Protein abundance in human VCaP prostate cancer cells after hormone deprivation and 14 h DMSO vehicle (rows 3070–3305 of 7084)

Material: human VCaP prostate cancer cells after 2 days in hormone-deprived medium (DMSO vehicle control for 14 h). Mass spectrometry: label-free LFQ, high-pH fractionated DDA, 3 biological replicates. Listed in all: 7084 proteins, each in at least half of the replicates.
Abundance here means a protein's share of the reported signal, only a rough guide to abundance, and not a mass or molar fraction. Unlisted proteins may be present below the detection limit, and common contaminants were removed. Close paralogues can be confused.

Gene name	Name	Share (ppm)
MVK	Mevalonate kinase	26
MGME1	Mitochondrial genome maintenance exonuclease 1	26
SLC25A40	Mitochondrial glutathione transporter SLC25A40	26
GFM2	Ribosome-releasing factor 2, mitochondrial	26
COPZ1	Coatomer subunit zeta-1	26
STX7	Syntaxin-7	26
PI4KB	Phosphatidylinositol 4-kinase beta	26
INF2	Inverted formin-2	26
DDX31	ATP-dependent DNA helicase DDX31	26
RBM6	RNA-binding protein 6	26
ARIH1	E3 ubiquitin-protein ligase ARIH1	26
BRCC3	Lys-63-specific deubiquitinase BRCC36	26
OXSM	3-oxoacyl-[acyl-carrier-protein] synthase, mitochondrial	26
MPDU1	Mannose-P-dolichol utilization defect 1 protein	26
TRMT10A	tRNA methyltransferase 10 homolog A	26
RRP8	Ribosomal RNA-processing protein 8	26
BUD23	18S rRNA (guanine-N(7))-methyltransferase	26
FOXRED1	FAD-dependent oxidoreductase domain-containing protein 1	26
CD46	Membrane cofactor protein	26
PACSIN3	Protein kinase C and casein kinase substrate in neurons protein 3	26
INTS10	Integrator complex subunit 10	26
MAP2K3	Dual specificity mitogen-activated protein kinase kinase 3	26
TIMM29	Mitochondrial import inner membrane translocase subunit Tim29	26
SHC1	SHC-transforming protein 1	26
ERAL1	GTPase Era, mitochondrial	26
SETD3	Actin-histidine N-methyltransferase	26
YME1L1	ATP-dependent zinc metalloprotease YME1L1	26
CDC40	Pre-mRNA-processing factor 17	26
EEF1E1	Eukaryotic translation elongation factor 1 epsilon-1	26
GORASP2	Golgi reassembly-stacking protein 2	26
TIA1	Cytotoxic granule associated RNA binding protein TIA1	26
PPP6R1	Serine/threonine-protein phosphatase 6 regulatory subunit 1	26
UBXN6	UBX domain-containing protein 6	26
PTP4A1	Protein tyrosine phosphatase type IVA 1	26
ANKS1A	Ankyrin repeat and SAM domain-containing protein 1A	26
TCF20	Transcription factor 20	26
SUPT4H1	Transcription elongation factor SPT4	26
PI4K2A	Phosphatidylinositol 4-kinase type 2-alpha	26
TXNDC16	Thioredoxin domain-containing protein 16	26
BPNT2	Golgi-resident adenosine 3',5'-bisphosphate 3'-phosphatase	26
GDPD1	Lysophospholipase D GDPD1	26
IMP4	U3 small nucleolar ribonucleoprotein protein IMP4	26
PITHD1	PITH domain-containing protein 1	26
SMARCAD1	SWI/SNF-related matrix-associated actin-dependent regulator of chromatin subfamily A containing DEAD/H box 1	26
CHEK1	Serine/threonine-protein kinase Chk1	26
SETX	Probable helicase senataxin	26
DYNLT1	Dynein light chain Tctex-type 1	26
MACROD1	ADP-ribose glycohydrolase MACROD1	26
EPB41L1	Band 4.1-like protein 1	26
TMA16	Translation machinery-associated protein 16	26
TTI1	TELO2-interacting protein 1 homolog	26
DCTN4	Dynactin subunit 4	26
ARID4B	AT-rich interactive domain-containing protein 4B	26
NMNAT1	Nicotinamide/nicotinic acid mononucleotide adenylyltransferase 1	26
ZNF22	Zinc finger protein 22	26
UNG	Uracil-DNA glycosylase	25
ERLIN1	Erlin-1	25
SPTLC1	Serine palmitoyltransferase 1	25
SRGAP2/SRGAP2B	SLIT-ROBO Rho GTPase-activating protein 2	25
FASTKD5	FAST kinase domain-containing protein 5, mitochondrial	25
TCAF1	TRPM8 channel-associated factor 1	25
UFSP2	Ufm1-specific protease 2	25
NDUFA2	NADH dehydrogenase [ubiquinone] 1 alpha subcomplex subunit 2	25
ARFGAP1	ADP-ribosylation factor GTPase-activating protein 1	25
ASH1L	Histone-lysine N-methyltransferase ASH1L	25
PTPRK	Receptor-type tyrosine-protein phosphatase kappa	25
GBA1	Lysosomal acid glucosylceramidase	25
CCNK	Cyclin-K	25
ERCC3	General transcription and DNA repair factor IIH helicase/translocase subunit XPB	25
SCAMP2	Secretory carrier-associated membrane protein 2	25
AFTPH	Aftiphilin	25
REPS2	RalBP1-associated Eps domain-containing protein 2	25
NOM1	Nucleolar MIF4G domain-containing protein 1	25
COLEC12	Collectin-12	25
WRNIP1	ATPase WRNIP1	25
YEATS4	YEATS domain-containing protein 4	25
VRK1	Serine/threonine-protein kinase VRK1	25
ST14	Suppressor of tumorigenicity 14 protein	25
PHIP	PH-interacting protein	25
RMDN3	Regulator of microtubule dynamics protein 3	25
SDC1	Syndecan-1	25
PEX1	Peroxisomal ATPase PEX1	25
IGFBP3	Insulin-like growth factor-binding protein 3	25
NRAS	GTPase NRas	25
PHKB	Phosphorylase b kinase regulatory subunit beta	25
IWS1	Protein IWS1 homolog	25
SLIT1	Slit homolog 1 protein	25
ELP3	Elongator complex protein 3	25
DMAC2L	ATP synthase subunit s, mitochondrial	25
PPWD1	Peptidylprolyl isomerase domain and WD repeat-containing protein 1	25
CEP41	Centrosomal protein of 41 kDa	25
UFC1	Ubiquitin-fold modifier-conjugating enzyme 1	25
QTRT2	Queuine tRNA-ribosyltransferase accessory subunit 2	25
CEP170	Centrosomal protein of 170 kDa	25
UBQLN4	Ubiquilin-4	25
TAF5	Transcription initiation factor TFIID subunit 5	25
SCAMP3	Secretory carrier-associated membrane protein 3	25
TMTC3	Protein O-mannosyl-transferase TMTC3	25
MRM1	rRNA methyltransferase 1, mitochondrial	25
TBK1	Serine/threonine-protein kinase TBK1	25
TOM1L1	TOM1-like protein 1	25
LGMN	Legumain	25
COA3	Cytochrome c oxidase assembly factor 3 homolog, mitochondrial	25
RABEP2	Rab GTPase-binding effector protein 2	25
MBD3	Methyl-CpG-binding domain protein 3	25
ERBIN	Erbin	25
ZNF148	Zinc finger protein 148	25
KRR1	KRR1 small subunit processome component homolog	25
EXOSC5	Exosome complex component RRP46	25
LACTB2	Endoribonuclease LACTB2	25
GALK2	N-acetylgalactosamine kinase	25
MAPK13	Mitogen-activated protein kinase 13	25
SPATS2L	SPATS2-like protein	25
UBE2H	Ubiquitin-conjugating enzyme E2 H	25
ENSP00000480676.1		24
CYB5B	Cytochrome b5 type B	24
IMPDH1	Inosine-5'-monophosphate dehydrogenase 1	24
KDELR2	ER lumen protein-retaining receptor 2	24
ENSP00000392828.1		24
MAPKAPK2	MAP kinase-activated protein kinase 2	24
ARPP19	cAMP-regulated phosphoprotein 19	24
MRPL48	Large ribosomal subunit protein mL48	24
POLD2	DNA polymerase delta subunit 2	24
ACAD8	Isobutyryl-CoA dehydrogenase, mitochondrial	24
APH1A	Gamma-secretase subunit APH-1A	24
POTEE/POTEF	POTE ankyrin domain family member E	24
CMTR1	Cap-specific mRNA (nucleoside-2'-O-)-methyltransferase 1	24
TRAM1	Translocating chain-associated membrane protein 1	24
INPPL1	Phosphatidylinositol 3,4,5-trisphosphate 5-phosphatase 2	24
ERCC2	General transcription and DNA repair factor IIH helicase subunit XPD	24
LRRC41	Leucine-rich repeat-containing protein 41	24
LSG1	Large subunit GTPase 1 homolog	24
PLGRKT	Plasminogen receptor (KT)	24
FKBP8	Peptidyl-prolyl cis-trans isomerase FKBP8	24
CD63	CD63 antigen	24
REPS1	RalBP1-associated Eps domain-containing protein 1	24
HIP1	Huntingtin-interacting protein 1	24
YES1	Tyrosine-protein kinase Yes	24
WDHD1	WD repeat and HMG-box DNA-binding protein 1	24
TMOD2	Tropomodulin-2	24
SIN3B	Paired amphipathic helix protein Sin3b	24
ABR	Active breakpoint cluster region-related protein	24
IFRD2	Interferon-related developmental regulator 2	24
VLDLR	Very low-density lipoprotein receptor	24
GALE	UDP-glucose 4-epimerase	24
NCALD	Neurocalcin-delta	24
RPTOR	Regulatory-associated protein of mTOR	24
DCAF7	DDB1- and CUL4-associated factor 7	24
RSRC2	Arginine/serine-rich coiled-coil protein 2	24
SZRD1	SUZ RNA-binding domain-containing	24
SLC25A16	Solute carrier family 25 member 16	24
OSBPL2	Oxysterol-binding protein-related protein 2	24
TRAF2	TNF receptor-associated factor 2	24
CLIP1	CAP-Gly domain-containing linker protein 1	24
TTC1	Tetratricopeptide repeat protein 1	24
STMN3	Stathmin-3	24
MARCHF5	E3 ubiquitin-protein ligase MARCHF5	24
POM121C	Nuclear envelope pore membrane protein POM 121C	24
IFI30	Gamma-interferon-inducible lysosomal thiol reductase	24
THOC3	THO complex subunit 3	24
S100A13	Protein S100-A13	24
ETHE1	Persulfide dioxygenase ETHE1, mitochondrial	24
BNIP2	BCL2/adenovirus E1B 19 kDa protein-interacting protein 2	24
GALT	Galactose-1-phosphate uridylyltransferase	24
USP36	Ubiquitin carboxyl-terminal hydrolase 36	24
GALK1	Galactokinase	24
GHITM	Growth hormone-inducible transmembrane protein	24
PCIF1	mRNA (2'-O-methyladenosine-N(6)-)-methyltransferase	24
PPP1R12C	Protein phosphatase 1 regulatory subunit 12C	24
CRABP1	Cellular retinoic acid-binding protein 1	24
CHMP2A	Charged multivesicular body protein 2a	24
GOLM2	Protein GOLM2	24
PPID	Peptidyl-prolyl cis-trans isomerase D	24
CLDN3	Claudin-3	24
USP34	Ubiquitin carboxyl-terminal hydrolase 34	23
STX3	Syntaxin-3	23
HS1BP3	HCLS1-binding protein 3	23
EPN2	Epsin-2	23
TRPT1	tRNA 2'-phosphotransferase 1	23
MALSU1	Mitochondrial assembly of ribosomal large subunit protein 1	23
HELZ	Probable helicase with zinc finger domain	23
RAB6B	Ras-related protein Rab-6B	23
GNE	Bifunctional UDP-N-acetylglucosamine 2-epimerase/N-acetylmannosamine kinase	23
VTA1	Vacuolar protein sorting-associated protein VTA1 homolog	23
RCOR3	REST corepressor 3	23
PDZRN3	E3 ubiquitin-protein ligase PDZRN3	23
AAK1	AP2-associated protein kinase 1	23
COQ8B	Atypical kinase COQ8B, mitochondrial	23
SUZ12	Polycomb protein SUZ12	23
TXN2	Thioredoxin, mitochondrial	23
RAPGEF6	Rap guanine nucleotide exchange factor 6	23
SLC39A6	Zinc transporter ZIP6	23
MRI1	Methylthioribose-1-phosphate isomerase	23
UPF3B	Regulator of nonsense transcripts 3B	23
TRIO	Triple functional domain protein	23
MPHOSPH8	M-phase phosphoprotein 8	23
ENSP00000455882.1		23
KMT2D	Histone-lysine N-methyltransferase 2D	23
SCPEP1	Retinoid-inducible serine carboxypeptidase	23
DAAM1	Disheveled-associated activator of morphogenesis 1	23
AGAP3	Arf-GAP with GTPase, ANK repeat and PH domain-containing protein 3	23
MRM3	rRNA methyltransferase 3, mitochondrial	23
KIF16B	Kinesin-like protein KIF16B	23
UNC119B	Protein unc-119 homolog B	23
IRF2BPL	Probable E3 ubiquitin-protein ligase IRF2BPL	23
TRIP13	Pachytene checkpoint protein 2 homolog	23
NUP35	Nucleoporin NUP35	23
SORL1	Sortilin-related receptor	23
PBXIP1	Pre-B-cell leukemia transcription factor-interacting protein 1	23
ASPSCR1	Tether containing UBX domain for GLUT4	23
DTX3L	E3 ubiquitin-protein ligase DTX3L	23
INTS13	Integrator complex subunit 13	23
SUDS3	Sin3 histone deacetylase corepressor complex component SDS3	23
ZBTB20	Zinc finger and BTB domain-containing protein 20	23
MED6	Mediator of RNA polymerase II transcription subunit 6	23
STX1A	Syntaxin-1A	23
DDX41	Probable ATP-dependent RNA helicase DDX41	23
NOL7	U3 small nucleolar RNA-associated protein NOL7	23
ISCA1	Iron-sulfur cluster assembly 1 homolog, mitochondrial	23
CGREF1	Cell growth regulator with EF hand domain protein 1	23
TP53RK	EKC/KEOPS complex subunit TP53RK	23
ENY2	Transcription and mRNA export factor ENY2	23
SDR39U1	Epimerase family protein SDR39U1	23
KNTC1	Kinetochore-associated protein 1	23
EXOC1	Exocyst complex component 1	23
AGPS	Alkyldihydroxyacetonephosphate synthase, peroxisomal	23
CFL2	Cofilin-2	23
FNBP4	Formin-binding protein 4	23
ARFGAP2	ADP-ribosylation factor GTPase-activating protein 2	23
KPNA2	Importin subunit alpha-1	23
RAP1GDS1	Rap1 GTPase-GDP dissociation stimulator 1	23
ENSP00000485350.1		23
PATZ1	POZ-, AT hook-, and zinc finger-containing protein 1	23
FAM98A	Protein FAM98A	23
RP2	Protein XRP2	23
TRIP4	Activating signal cointegrator 1	22